Oryctolagus cuniculus IVD – Butyryl-CoA dehydrogenase

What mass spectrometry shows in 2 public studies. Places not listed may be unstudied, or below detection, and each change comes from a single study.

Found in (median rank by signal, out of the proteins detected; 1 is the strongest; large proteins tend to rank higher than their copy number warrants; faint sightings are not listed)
• heart left ventricle; no. 470 of 4300 (1 study)
• liver; no. 360 of 1100 (1 study)
• liver (Oryctolagus cuniculus with Rabbit haemorrhagic disease virus); no. 440 of 1200 (1 study)